## Metabolites in mouse soleus muscle under a control diet (HILIC negative mode)

The soleus, a slow-twitch oxidative calf muscle, was collected from 14-week-old male mice fed a standard purified diet. The mice were tamoxifen-treated littermates lacking the Cre driver. Cryomilled tissue was extracted with cold organic solvent and analysed by HILIC LC-MS in negative ion mode.

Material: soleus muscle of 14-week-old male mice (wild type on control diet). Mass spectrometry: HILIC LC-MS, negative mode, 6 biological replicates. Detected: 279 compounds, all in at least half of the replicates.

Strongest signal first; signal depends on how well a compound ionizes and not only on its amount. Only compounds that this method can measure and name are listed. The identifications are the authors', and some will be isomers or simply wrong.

Taurine; FA 16:0; Lactic acid or Hydroxypropionic acid; FA 18:1; Malic acid; FA 18:2; FA 16:1; Alanine; Creatine; Hexose phosphate; FA 20:4; Succinic acid; Phosphocreatine; Pyruvic acid; Glutamine; Glutamic acid; ATP; Myristic acid; Anserine; Citric acid; FA 18:3; FA 22:6; Fumaric acid; Pyrophosphate; Glycerol 3-phosphate.
Galactose or Glucose; myo-Inositol; IMP; Pantothenic acid; Aspartic acid; FA 20:3; Carnosine; AMP; 2-Hydroxyvaleric acid; FA 22:5; FA 20:1; FA 14:1; FA 22:4; ADP; Citramalic acid; Uridine; Adenosine; Adenine; Allantoin; Pyroglutamic acid; Inosine; Serine; Fructose 1,6-bisphosphate; Threonine; FA 20:2.
Glycine; Valine; FA 17:1; Phosphoethanolamine; Citrulline; Phenylalanine; Malonic acid; N-Acetylaspartic acid; NAD+; Leucine; 3-Hydroxy-3-methylglutaric acid; 2-Oxoisovaleric acid; Indoxyl sulfate; 3-Hydroxybutyric acid; Aconitic acid; Proline; Ketoleucine; 3-Methylglutaconic acid; Taurocyamine; Cholesterol sulfate; Arginine; Citraconic acid; Glutathione; 2-Phosphoglyceric acid; Hydroxypyruvic acid.
Isoleucine; Lysine; Glucosamine 6-phosphate; Fucose 1-phosphate; 2-Oxoglutaric acid; FA 16:2; FA 14:2; Threonic acid; N-Acetylaspartylglutamic acid; FA 19:1; N-Oleoyl taurine; Erythrose 4-phosphate; N-Stearoyl taurine; N-Palmitoyl taurine; Glycolic acid; UTP; Glutathione disulfide; Hypoxanthine; Tryptophan; FA 18:4; Indole-3-butyric acid; N-Linoleoyl taurine; 3-Dehydroshikimic acid; GABA; 2-Hydroxycaproic acid.
Glutaric acid or Methylsuccinic acid; Lipoic acid; Nicotinamide; Ribose 5-phosphate; UDP-N-acetylglucosamine; Glyceraldehyde 3-phosphate or Dihydroxyacetone phosphate; Asparagine; ADP-ribose; FA 15:2; CDP-ethanolamine; UDP-glucose; Ornithine; Tyrosine; UMP; Dihydrouracil; FA 15:1; Methionine; Purine; Hydroxyphenyllactic acid; Cinnamic acid; GMP; Deoxyuridine; 4-Hydroxyproline; Uracil; Homocysteic acid.
Xanthine; N-Acetylserine; 2-Hydroxyadipic acid; NADH; Acetylglycine; Hypotaurine; 3-Hydroxybenzoic acid; Phenylbutyric acid; Ribose; Thymidine; FA 24:1; Lumichrome; Fucitol; Cytidine; FA 22:3; UDP; 3-Methylindole; Guanosine; 5'-Methylthioadenosine; Gulonolactone; CTP; 2,3-Bisphosphoglyceric acid; Sorbic acid; Lactose; Oleoyl ethanolamide.
Aminoadipic acid; FA 17:2; Methylhistidine; FA 24:6; Ribitol; CMP; Argininosuccinic acid; FA 24:5; Galactonic acid; Acetylphosphate; Tiglic acid; FA 26:5; Glyceric acid; 2-Phenylpropionic acid; Mannitol 1-phosphate; GTP; Hexanoylglycine; 2-Methylhippuric acid; Dimethylglycine; Sphingosine 1-phosphate; Acetylcarnitine; FA 24:4; Glycerol; FA 19:2; N-Acetylalanine.
Sphingosine; Indolelactic acid; Adenosine 2',3'-cyclic phosphate; Tricarballylic acid; Cholic acid; FA 22:2; Ophthalmic acid; Sphingosine 20:1; 5-Hydroxyindoleacetic acid; N-Acetylmethionine; NADP+; Pyridoxamine 5'-phosphate; N-Glycolylneuraminic acid; Hydroquinone; Thiamine monophosphate; Cysteic acid; 6-Phosphogluconic acid; N-Acetyllysine; Deoxycytidine; CMP-N-acetylneuraminic acid; Indole-3-propionic acid; FA 26:4; Phosphoenolpyruvic acid; Capryloylglycine; Deoxyribose.
Methionine sulfoximine; Cysteine-glutathione disulfide; Ureidopropionic acid; FA 24:2; UDP-glucuronic acid; GDP-mannose; N-Formylmethionine; N-Acetylneuraminic acid; Indolepyruvic acid; Methylcitric acid; Pipecolic acid; O-Acetylserine; GDP; CDP; Indole-3-carboxylic acid; FAD: seen in 5 of 6; N-Arachidonoyl taurine; Raffinose; Sucrose; 3-Hydroxykynurenine; FA 26:6; Phosphoserine; Acetyl-CoA; 2-Hydroxyglutaric acid; N-Acetylasparagine.
Carbamoyl phosphate; Tetrahydrocortisone; N-Acetylornithine; 2-Oxoadipic acid; 3-Nitrotyrosine; Indoleacetic acid; N-Acetylglutamine; Histidine; Cortisol; ADP-glucose; Homocitrulline; Guanidoacetic acid; FA 24:3; Methionine sulfoxide; 5-Keto-gluconic acid; Biotin; Threitol; CAR 16:0; S-Adenosylhomocysteine; Dihydrobiopterin; Indole-3-acetamide; Dihydroxybenzoic acid; 2-Amino-3-phosphonopropionic acid; AICAR; 4-Trimethylammoniobutanoic acid.
Homoarginine; Phosphorylcholine; FMN; N-alpha-Acetylarginine; Nicotinic acid adenine dinucleotide phosphate: seen in 4 of 6; Xanthylic acid; FA 26:2; Histamine; S-Adenosylmethionine; dTTP; Docosahexaenoyl glycine; CAR 16:1: seen in 5 of 6; CAR 14:0; Guanine; Tryptamine; Pyridoxal 5'-phosphate; FA 26:3; Glycylproline; Cystine: seen in 5 of 6; CAR 18:1: seen in 5 of 6; Acetylcholine; Cysteine-S-sulfate; IDP: seen in 4 of 6; Deoxyinosine: seen in 5 of 6; 1-Methyladenosine: seen in 3 of 6.
Diaminopimelic acid; CAR 14:1: seen in 4 of 6; CAR 12:0: seen in 3 of 6; NMN: seen in 3 of 6.

Taurine and free fatty acids lead, with linoleic and arachidonic acids well represented. Malate, succinate, fumarate and citrate point to active citric acid cycle metabolism. Anserine and carnosine are less prominent, as expected for an oxidative muscle.